Arabidopsis thaliana CYP76C1 Cytochrome P450 76C1

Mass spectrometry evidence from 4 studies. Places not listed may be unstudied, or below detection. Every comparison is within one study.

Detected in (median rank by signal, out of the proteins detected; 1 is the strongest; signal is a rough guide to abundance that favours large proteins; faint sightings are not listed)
seed | rank 1900 of 7800 (1 study)
whole plant | rank 7100 of 10000 (1 study)

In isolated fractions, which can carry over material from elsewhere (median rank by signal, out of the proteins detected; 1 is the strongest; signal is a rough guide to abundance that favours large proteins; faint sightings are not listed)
seed, monosomes | rank 1700 of 6300 (1 study)

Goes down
seeds of Arabidopsis thaliana accession Cvi-0 vs seeds of Arabidopsis thaliana accession Col-0 | Cvi-0 vs Col-0, imbibed seeds, polysomal fraction | 2.8-fold (n=3)
seedlings of Arabidopsis thaliana Col-0 | 150 mM NaCl for 2 days vs untreated, in Col-0 | 1.9-fold (n=3)